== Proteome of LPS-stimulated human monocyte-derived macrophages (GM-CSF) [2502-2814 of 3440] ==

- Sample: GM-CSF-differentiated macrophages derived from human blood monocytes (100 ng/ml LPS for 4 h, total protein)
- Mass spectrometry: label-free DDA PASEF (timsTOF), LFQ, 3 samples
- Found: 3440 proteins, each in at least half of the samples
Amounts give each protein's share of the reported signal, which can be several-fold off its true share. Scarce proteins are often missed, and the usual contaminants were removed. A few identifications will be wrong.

2502. TMX2, Thioredoxin-related transmembrane protein 2 — 35 ppm
2503. LPL, Lipoprotein lipase — 35 ppm
2504. SNRNP70, U1 small nuclear ribonucleoprotein 70 kDa — 35 ppm
2505. SEPTIN10, Septin-10 — 35 ppm
2506. VPS36, Vacuolar protein-sorting-associated protein 36 — 35 ppm
2507. PIK3R1, Phosphatidylinositol 3-kinase regulatory subunit alpha — 35 ppm
2508. PTRH2, Peptidyl-tRNA hydrolase 2, mitochondrial — 34 ppm
2509. UBXN7, UBX domain-containing protein 7 — 34 ppm
2510. GIT1, ARF GTPase-activating protein GIT1 — 34 ppm
2511. EMC2, ER membrane protein complex subunit 2 — 34 ppm
2512. ST14, Suppressor of tumorigenicity 14 protein — 34 ppm
2513. PARP14, Protein mono-ADP-ribosyltransferase PARP14 — 34 ppm
2514. EEFSEC, Selenocysteine-specific elongation factor — 34 ppm
2515. AP5Z1, AP-5 complex subunit zeta-1 — 34 ppm, seen in 2 of 3
2516. DARS2, Aspartate--tRNA ligase, mitochondrial — 34 ppm
2517. MMP14, Matrix metalloproteinase-14 — 34 ppm
2518. CHMP6, Charged multivesicular body protein 6 — 34 ppm, seen in 2 of 3
2519. RILPL2, RILP-like protein 2 — 34 ppm
2520. CPSF7, Cleavage and polyadenylation specificity factor subunit 7 — 34 ppm
2521. LYPLAL1, Lysophospholipase-like protein 1 — 34 ppm
2522. IFIH1, Interferon-induced helicase C domain-containing protein 1 — 34 ppm
2523. KIF1B, Kinesin-like protein KIF1B — 34 ppm
2524. ARHGAP9, Rho GTPase-activating protein 9 — 34 ppm
2525. STUB1, E3 ubiquitin-protein ligase CHIP — 34 ppm
2526. MRPL15, Large ribosomal subunit protein uL15m — 34 ppm
2527. CC2D1A, Coiled-coil and C2 domain-containing protein 1A — 34 ppm
2528. ACADSB, Short/branched chain specific acyl-CoA dehydrogenase, mitochondrial — 34 ppm
2529. MRPL11, Large ribosomal subunit protein uL11m — 34 ppm
2530. PPP2R5D, Serine/threonine-protein phosphatase 2A 56 kDa regulatory subunit delta isoform — 34 ppm
2531. NFS1, Cysteine desulfurase — 34 ppm
2532. TBC1D13, TBC1 domain family member 13 — 34 ppm
2533. FADD, FAS-associated death domain protein — 34 ppm
2534. DYSF, Dysferlin — 33 ppm
2535. NOP2, 28S rRNA (cytosine(4447)-C(5))-methyltransferase — 33 ppm
2536. SKIC3, Superkiller complex protein 3 — 33 ppm
2537. CSTF1, Cleavage stimulation factor subunit 1 — 33 ppm
2538. GALK2, N-acetylgalactosamine kinase — 33 ppm
2539. CALCOCO1, Calcium-binding and coiled-coil domain-containing protein 1 — 33 ppm
2540. NAAA, N-acylethanolamine-hydrolyzing acid amidase — 33 ppm
2541. THUMPD1, THUMP domain-containing protein 1 — 33 ppm
2542. TACC1, Transforming acidic coiled-coil-containing protein 1 — 33 ppm
2543. FADS2, Acyl-CoA 6-desaturase — 33 ppm
2544. FUBP3, Far upstream element-binding protein 3 — 33 ppm
2545. VAMP2, Vesicle-associated membrane protein 2 — 33 ppm, seen in 2 of 3
2546. FAIM2, Protein lifeguard 2 — 33 ppm
2547. SNX4, Sorting nexin-4 — 33 ppm
2548. POLR2A, DNA-directed RNA polymerase II subunit RPB1 — 33 ppm
2549. IPO4, Importin-4 — 33 ppm
2550. HSPBP1, Hsp70-binding protein 1 — 33 ppm
2551. ZBTB8OS, Protein archease — 33 ppm
2552. CLUH, Clustered mitochondria protein homolog — 33 ppm
2553. IRF2BPL, Probable E3 ubiquitin-protein ligase IRF2BPL — 33 ppm
2554. CHTOP, Chromatin target of PRMT1 protein — 33 ppm
2555. PNPT1, Polyribonucleotide nucleotidyltransferase 1, mitochondrial — 33 ppm
2556. GRAMD4, GRAM domain-containing protein 4 — 33 ppm
2557. GPAA1, GPI-anchor transamidase component GPAA1 — 33 ppm
2558. PDLIM4, PDZ and LIM domain protein 4 — 33 ppm
2559. ABCF2, ATP-binding cassette sub-family F member 2 — 33 ppm
2560. ABHD16A, Phosphatidylserine lipase ABHD16A — 33 ppm
2561. LYRM7, Complex III assembly factor LYRM7 — 33 ppm
2562. SYTL1, Synaptotagmin-like protein 1 — 33 ppm
2563. MYO5A, Unconventional myosin-Va — 33 ppm
2564. HTT, Huntingtin — 33 ppm
2565. SLC29A3, Equilibrative nucleoside transporter 3 — 33 ppm
2566. PATL1, Protein PAT1 homolog 1 — 33 ppm
2567. TATDN1, Deoxyribonuclease TATDN1 — 33 ppm
2568. ARHGAP10, Rho GTPase-activating protein 10 — 33 ppm
2569. PRPF6, Pre-mRNA-processing factor 6 — 33 ppm
2570. SF3B4, Splicing factor 3B subunit 4 — 33 ppm
2571. SMARCD2, SWI/SNF-related matrix-associated actin-dependent regulator of chromatin subfamily D member 2 — 33 ppm
2572. THOP1, Thimet oligopeptidase — 33 ppm
2573. MRPL3, Large ribosomal subunit protein uL3m — 32 ppm
2574. NQO2, Ribosyldihydronicotinamide dehydrogenase [quinone] — 32 ppm
2575. WDR77, Methylosome protein WDR77 — 32 ppm
2576. RPL39P5/RPL39, Putative ribosomal protein eL39-like 5 — 32 ppm, seen in 2 of 3
2577. USP3, Ubiquitin carboxyl-terminal hydrolase 3 — 32 ppm
2578. NANP, N-acylneuraminate-9-phosphatase — 32 ppm
2579. CUL5, Cullin-5 — 32 ppm
2580. ERLIN1, Erlin-1 — 32 ppm
2581. RRAGA, Ras-related GTP-binding protein A — 32 ppm
2582. FNTA, Protein farnesyltransferase/geranylgeranyltransferase type-1 subunit alpha — 32 ppm
2583. MAPRE3, Microtubule-associated protein RP/EB family member 3 — 32 ppm
2584. PPP1R2/PPP1R2B, Protein phosphatase inhibitor 2 — 32 ppm
2585. NDUFA4, Cytochrome c oxidase subunit NDUFA4 — 32 ppm
2586. DHPS, Deoxyhypusine synthase — 32 ppm
2587. STX3, Syntaxin-3 — 32 ppm
2588. MTREX, Exosome RNA helicase MTR4 — 32 ppm
2589. PPM1B, Protein phosphatase 1B — 32 ppm
2590. SNRPF, Small nuclear ribonucleoprotein F — 32 ppm
2591. COG3, Conserved oligomeric Golgi complex subunit 3 — 32 ppm
2592. BIN1, Myc box-dependent-interacting protein 1 — 32 ppm
2593. KCMF1, E3 ubiquitin-protein ligase KCMF1 — 32 ppm
2594. DFFA, DNA fragmentation factor subunit alpha — 32 ppm
2595. RCC1, Regulator of chromosome condensation — 32 ppm
2596. TRADD, Tumor necrosis factor receptor type 1-associated DEATH domain protein — 32 ppm
2597. CASP10, Caspase-10 — 32 ppm
2598. VPS35L, VPS35 endosomal protein-sorting factor-like — 32 ppm
2599. TMEM126A, Transmembrane protein 126A — 32 ppm, seen in 2 of 3
2600. LSS, Lanosterol synthase — 32 ppm
2601. SEH1L, Nucleoporin SEH1 — 32 ppm
2602. NEU1, Sialidase-1 — 32 ppm
2603. APOBEC3C, DNA dC->dU-editing enzyme APOBEC-3C — 32 ppm
2604. HDDC3, Guanosine-3',5'-bis(diphosphate) 3'-pyrophosphohydrolase MESH1 — 32 ppm
2605. ARSB, Arylsulfatase B — 32 ppm
2606. XPOT, Exportin-T — 32 ppm
2607. FDX2, Ferredoxin-2, mitochondrial — 32 ppm
2608. FBLN1, Fibulin-1 — 32 ppm
2609. ALG2, Alpha-1,3/1,6-mannosyltransferase ALG2 — 32 ppm
2610. RNASE3, Eosinophil cationic protein — 32 ppm
2611. PMVK, Phosphomevalonate kinase — 32 ppm
2612. TMEM30A, Cell cycle control protein 50A — 32 ppm, seen in 2 of 3
2613. CBX1, Chromobox protein homolog 1 — 32 ppm
2614. DNAJC11, DnaJ homolog subfamily C member 11 — 32 ppm
2615. FADS1, Acyl-CoA (8-3)-desaturase — 31 ppm
2616. GRK2, Beta-adrenergic receptor kinase 1 — 31 ppm
2617. MRPL28, Large ribosomal subunit protein bL28m — 31 ppm
2618. TNFSF15, Tumor necrosis factor ligand superfamily member 15 — 31 ppm
2619. TMEM115, Transmembrane protein 115 — 31 ppm
2620. GRK6, G protein-coupled receptor kinase 6 — 31 ppm
2621. MRPL45, Large ribosomal subunit protein mL45 — 31 ppm
2622. ATP1B1, Sodium/potassium-transporting ATPase subunit beta-1 — 31 ppm
2623. ARFGEF1, Brefeldin A-inhibited guanine nucleotide-exchange protein 1 — 31 ppm
2624. AGO1/AGO2, Protein argonaute-1 — 31 ppm
2625. LRCH4, Leucine-rich repeat and calponin homology domain-containing protein 4 — 31 ppm
2626. AZGP1, Zinc-alpha-2-glycoprotein — 31 ppm
2627. SLC16A1, Monocarboxylate transporter 1 — 31 ppm, seen in 2 of 3
2628. GYS1, Glycogen [starch] synthase, muscle — 31 ppm
2629. ITCH, E3 ubiquitin-protein ligase Itchy homolog — 31 ppm
2630. NUP153, Nuclear pore complex protein Nup153 — 31 ppm
2631. NRBF2, Nuclear receptor-binding factor 2 — 31 ppm
2632. LGALS8, Galectin-8 — 31 ppm
2633. EXOC6, Exocyst complex component 6 — 31 ppm
2634. SH3KBP1, SH3 domain-containing kinase-binding protein 1 — 31 ppm
2635. FGD3, FYVE, RhoGEF and PH domain-containing protein 3 — 31 ppm
2636. PIGT, GPI-anchor transamidase component PIGT — 31 ppm, seen in 2 of 3
2637. MRPL50, Large ribosomal subunit protein mL50 — 31 ppm, seen in 2 of 3
2638. INPPL1, Phosphatidylinositol 3,4,5-trisphosphate 5-phosphatase 2 — 31 ppm
2639. SLK, STE20-like serine/threonine-protein kinase — 31 ppm
2640. AUP1, Lipid droplet-regulating VLDL assembly factor AUP1 — 31 ppm
2641. PLA2G15, Lysosomal phospholipase A and acyltransferase — 31 ppm
2642. BABAM2, BRISC and BRCA1-A complex member 2 — 31 ppm
2643. CHCHD10, Coiled-coil-helix-coiled-coil-helix domain-containing protein 10, mitochondrial — 30 ppm
2644. ZPR1, Zinc finger protein ZPR1 — 30 ppm
2645. HDHD5, Haloacid dehalogenase-like hydrolase domain-containing 5 — 30 ppm
2646. TUBG1/TUBG2, Tubulin gamma-1 chain — 30 ppm
2647. TOP2B, DNA topoisomerase 2-beta — 30 ppm
2648. IREB2, Iron-responsive element-binding protein 2 — 30 ppm
2649. PIP4P1, Type 1 phosphatidylinositol 4,5-bisphosphate 4-phosphatase — 30 ppm
2650. RABGAP1, Rab GTPase-activating protein 1 — 30 ppm
2651. COQ5, 2-methoxy-6-polyprenyl-1,4-benzoquinol methylase, mitochondrial — 30 ppm
2652. RRS1, Ribosome biogenesis regulatory protein homolog — 30 ppm
2653. PRRC2C, Protein PRRC2C — 30 ppm
2654. IRF8, Interferon regulatory factor 8 — 30 ppm
2655. WASHC2C, WASH complex subunit 2C — 30 ppm
2656. TSG101, Tumor susceptibility gene 101 protein — 30 ppm
2657. SKIC2, Superkiller complex protein 2 — 30 ppm
2658. TBC1D23, TBC1 domain family member 23 — 30 ppm, seen in 2 of 3
2659. PPP1R21, Protein phosphatase 1 regulatory subunit 21 — 30 ppm
2660. DCK, Deoxycytidine kinase — 30 ppm
2661. TMED2, Transmembrane emp24 domain-containing protein 2 — 30 ppm
2662. POLDIP2, Polymerase delta-interacting protein 2 — 30 ppm
2663. TBL1XR1, F-box-like/WD repeat-containing protein TBL1XR1 — 30 ppm
2664. RCN2, Reticulocalbin-2 — 30 ppm
2665. CEP170, Centrosomal protein of 170 kDa — 30 ppm
2666. GNG10, Guanine nucleotide-binding protein G(I)/G(S)/G(O) subunit gamma-10 — 30 ppm
2667. PPP4R2, Serine/threonine-protein phosphatase 4 regulatory subunit 2 — 30 ppm
2668. ADD3, Gamma-adducin — 30 ppm
2669. SYMPK, Symplekin — 30 ppm
2670. TRIR, Telomerase RNA component interacting RNase — 30 ppm
2671. GCC1, GRIP and coiled-coil domain-containing protein 1 — 30 ppm, seen in 2 of 3
2672. SARS2, Serine--tRNA ligase, mitochondrial — 30 ppm
2673. IGF2BP2, Insulin-like growth factor 2 mRNA-binding protein 2 — 30 ppm
2674. TTC9C, Tetratricopeptide repeat protein 9C — 30 ppm, seen in 2 of 3
2675. TIAL1, Nucleolysin TIAR — 30 ppm
2676. AKT1, RAC-alpha serine/threonine-protein kinase — 29 ppm
2677. LARP4, La-related protein 4 — 29 ppm
2678. BET1, BET1 homolog — 29 ppm
2679. TMBIM1, Protein lifeguard 3 — 29 ppm
2680. DENND4B, DENN domain-containing protein 4B — 29 ppm
2681. LCMT1, Leucine carboxyl methyltransferase 1 — 29 ppm
2682. LARP1, La-related protein 1 — 29 ppm
2683. FN3KRP, Ketosamine-3-kinase — 29 ppm
2684. RABGGTB, Geranylgeranyl transferase type-2 subunit beta — 29 ppm
2685. UBLCP1, Ubiquitin-like domain-containing CTD phosphatase 1 — 29 ppm
2686. FAM114A2, Protein FAM114A2 — 29 ppm
2687. MIA2, Melanoma inhibitory activity protein 2 — 29 ppm
2688. SYNRG, Synergin gamma — 29 ppm
2689. OAS3, 2'-5'-oligoadenylate synthase 3 — 29 ppm
2690. BRI3BP, BRI3-binding protein — 29 ppm, seen in 2 of 3
2691. BCCIP, BRCA2 and CDKN1A-interacting protein — 29 ppm
2692. MRPS9, Small ribosomal subunit protein uS9m — 29 ppm
2693. PTDSS1, Phosphatidylserine synthase 1 — 29 ppm
2694. PI4KA, Phosphatidylinositol 4-kinase alpha — 29 ppm
2695. LUC7L2, Putative RNA-binding protein Luc7-like 2 — 29 ppm
2696. GRWD1, Glutamate-rich WD repeat-containing protein 1 — 29 ppm
2697. FNDC3A, Fibronectin type-III domain-containing protein 3A — 29 ppm
2698. RRP12, RRP12-like protein — 29 ppm
2699. GGACT, Gamma-glutamylaminecyclotransferase — 29 ppm
2700. PRMT1, Protein arginine N-methyltransferase 1 — 29 ppm
2701. ITPK1, Inositol-tetrakisphosphate 1-kinase — 29 ppm, seen in 2 of 3
2702. DDX42, ATP-dependent RNA helicase DDX42 — 29 ppm
2703. BRK1, Protein BRICK1 — 29 ppm
2704. LXN, Latexin — 29 ppm
2705. TRAPPC12, Trafficking protein particle complex subunit 12 — 29 ppm
2706. PDCL3, Phosducin-like protein 3 — 29 ppm
2707. ANKHD1, Ankyrin repeat and KH domain-containing protein 1 — 29 ppm
2708. GCDH, Glutaryl-CoA dehydrogenase, mitochondrial — 29 ppm
2709. ITGA2B, Integrin alpha-IIb — 29 ppm
2710. ZW10, Centromere/kinetochore protein zw10 homolog — 29 ppm
2711. CARD19, Caspase recruitment domain-containing protein 19 — 29 ppm
2712. GTF2B, Transcription initiation factor IIB — 28 ppm, seen in 2 of 3
2713. MYBBP1A, Myb-binding protein 1A — 28 ppm
2714. LIN7C/LIN7A, Protein lin-7 homolog C — 28 ppm
2715. FNTB, Protein farnesyltransferase subunit beta — 28 ppm
2716. TRIP6, Thyroid receptor-interacting protein 6 — 28 ppm
2717. NAGLU, Alpha-N-acetylglucosaminidase — 28 ppm
2718. LRCH1, Leucine-rich repeat and calponin homology domain-containing protein 1 — 28 ppm
2719. GAS7, Growth arrest-specific protein 7 — 28 ppm
2720. NAXD, ATP-dependent (S)-NAD(P)H-hydrate dehydratase — 28 ppm
2721. TRIM47, E3 ubiquitin-protein ligase TRIM47 — 28 ppm
2722. PGAM5, Serine/threonine-protein phosphatase PGAM5, mitochondrial — 28 ppm
2723. LGALS3BP, Galectin-3-binding protein — 28 ppm
2724. RABL6, Rab-like protein 6 — 28 ppm
2725. MRPL23, Large ribosomal subunit protein uL23m — 28 ppm, seen in 2 of 3
2726. MAN2A1, Alpha-mannosidase 2 — 28 ppm
2727. XIAP, E3 ubiquitin-protein ligase XIAP — 28 ppm
2728. GOLGA3, Golgin subfamily A member 3 — 28 ppm
2729. GATD1, Glutamine amidotransferase-like class 1 domain-containing protein 1 — 28 ppm
2730. ECSIT, Evolutionarily conserved signaling intermediate in Toll pathway, mitochondrial — 28 ppm
2731. PCYT2, Ethanolamine-phosphate cytidylyltransferase — 28 ppm
2732. TOMM34, Mitochondrial import receptor subunit TOM34 — 28 ppm
2733. PIP4K2B, Phosphatidylinositol 5-phosphate 4-kinase type-2 beta — 28 ppm
2734. SIAE, Sialate O-acetylesterase — 28 ppm
2735. EPB41L1, Band 4.1-like protein 1 — 28 ppm
2736. CTBP2, C-terminal-binding protein 2 — 28 ppm
2737. ATXN10, Ataxin-10 — 28 ppm
2738. FDFT1, Squalene synthase — 28 ppm
2739. ARIH1, E3 ubiquitin-protein ligase ARIH1 — 28 ppm
2740. TIA1, Cytotoxic granule associated RNA binding protein TIA1 — 28 ppm, seen in 2 of 3
2741. BLOC1S2, Biogenesis of lysosome-related organelles complex 1 subunit 2 — 28 ppm
2742. PPP3CB, Serine/threonine-protein phosphatase 2B catalytic subunit beta isoform — 28 ppm
2743. HEATR3, HEAT repeat-containing protein 3 — 28 ppm
2744. CUL3, Cullin-3 — 28 ppm
2745. GHITM, Growth hormone-inducible transmembrane protein — 28 ppm
2746. FRMD8, FERM domain-containing protein 8 — 28 ppm
2747. CASP7, Caspase-7 — 28 ppm
2748. UTP15, U3 small nucleolar RNA-associated protein 15 homolog — 28 ppm
2749. SSRP1, FACT complex subunit SSRP1 — 28 ppm
2750. COX7A2L, Cytochrome c oxidase subunit 7A2-like, mitochondrial — 28 ppm, seen in 2 of 3
2751. MBD2, Methyl-CpG-binding domain protein 2 — 28 ppm
2752. CD109, CD109 antigen — 28 ppm
2753. GSK3B, Glycogen synthase kinase-3 beta — 28 ppm
2754. TMEM205, Transmembrane protein 205 — 28 ppm, seen in 2 of 3
2755. STAM2, Signal transducing adapter molecule 2 — 27 ppm
2756. TCERG1, Transcription elongation regulator 1 — 27 ppm
2757. CTPS1, CTP synthase 1 — 27 ppm
2758. FEN1, Flap endonuclease 1 — 27 ppm
2759. MRE11, Double-strand break repair protein MRE11 — 27 ppm
2760. CAPN7, Calpain-7 — 27 ppm
2761. EMC3, ER membrane protein complex subunit 3 — 27 ppm
2762. MRPL27, Large ribosomal subunit protein bL27m — 27 ppm
2763. HMBS, Porphobilinogen deaminase — 27 ppm
2764. TRIP12, E3 ubiquitin-protein ligase TRIP12 — 27 ppm
2765. MRPS35, Small ribosomal subunit protein mS35 — 27 ppm
2766. CLPX, ATP-dependent clpX-like chaperone, mitochondrial — 27 ppm
2767. PACS1, Phosphofurin acidic cluster sorting protein 1 — 27 ppm
2768. RAB12, Ras-related protein Rab-12 — 27 ppm
2769. ZNF207, BUB3-interacting and GLEBS motif-containing protein ZNF207 — 27 ppm
2770. GLIPR1, Glioma pathogenesis-related protein 1 — 27 ppm
2771. MPV17, Mitochondrial inner membrane protein Mpv17 — 27 ppm
2772. PTBP3, Polypyrimidine tract-binding protein 3 — 27 ppm
2773. VSIR, V-type immunoglobulin domain-containing suppressor of T-cell activation — 27 ppm, seen in 2 of 3
2774. NDUFB7, NADH dehydrogenase [ubiquinone] 1 beta subcomplex subunit 7 — 27 ppm
2775. SLAIN2, SLAIN motif-containing protein 2 — 27 ppm
2776. BIRC6, Dual E2 ubiquitin-conjugating enzyme/E3 ubiquitin-protein ligase BIRC6 — 27 ppm
2777. EXOC8, Exocyst complex component 8 — 27 ppm
2778. YIPF3, Protein YIPF3 — 27 ppm
2779. PPP6R3, Serine/threonine-protein phosphatase 6 regulatory subunit 3 — 27 ppm
2780. CTNNA1, Catenin alpha-1 — 27 ppm
2781. TBC1D5, TBC1 domain family member 5 — 27 ppm
2782. HAAO, 3-hydroxyanthranilate 3,4-dioxygenase — 27 ppm, seen in 2 of 3
2783. BAIAP2, BAR/IMD domain-containing adapter protein 2 — 27 ppm
2784. RNPS1, RNA-binding protein with serine-rich domain 1 — 27 ppm
2785. MCCC2, Methylcrotonoyl-CoA carboxylase beta chain, mitochondrial — 27 ppm
2786. QTRT2, Queuine tRNA-ribosyltransferase accessory subunit 2 — 27 ppm
2787. CTNNBL1, Beta-catenin-like protein 1 — 26 ppm
2788. MZT2A/MZT2B, Mitotic-spindle organizing protein 2A — 26 ppm
2789. SPECC1, Cytospin-B — 26 ppm
2790. EEPD1, Endonuclease/exonuclease/phosphatase family domain-containing protein 1 — 26 ppm
2791. C1QA, Complement C1q subcomponent subunit A — 26 ppm, seen in 2 of 3
2792. WDR11, WD repeat-containing protein 11 — 26 ppm
2793. BAG5, BAG family molecular chaperone regulator 5 — 26 ppm
2794. TNFAIP6, Tumor necrosis factor-inducible gene 6 protein — 26 ppm
2795. VPS50, Syndetin — 26 ppm
2796. ABI3, ABI gene family member 3 — 26 ppm
2797. STX6, Syntaxin-6 — 26 ppm
2798. STX16, Syntaxin-16 — 26 ppm
2799. IL6, Interleukin-6 — 26 ppm
2800. TNS1, Tensin-1 — 26 ppm
2801. PARP10, Protein mono-ADP-ribosyltransferase PARP10 — 26 ppm
2802. ACSF3, Malonate--CoA ligase ACSF3, mitochondrial — 26 ppm
2803. SZRD1, SUZ RNA-binding domain-containing — 26 ppm
2804. TRAPPC10, Trafficking protein particle complex subunit 10 — 26 ppm
2805. COPS7B, COP9 signalosome complex subunit 7b — 26 ppm
2806. SERPINE1, Plasminogen activator inhibitor 1 — 26 ppm
2807. SRRT, Serrate RNA effector molecule homolog — 26 ppm
2808. RASSF2, Ras association domain-containing protein 2 — 26 ppm, seen in 2 of 3
2809. INPP1, Inositol polyphosphate 1-phosphatase — 26 ppm
2810. EPB41, Protein 4.1 — 26 ppm
2811. FHL3, Four and a half LIM domains protein 3 — 26 ppm
2812. REEP3, Receptor expression-enhancing protein 3 — 26 ppm, seen in 2 of 3
2813. DIS3, Exosome complex exonuclease RRP44 — 26 ppm
2814. CBR3, Carbonyl reductase [NADPH] 3 — 26 ppm, seen in 2 of 3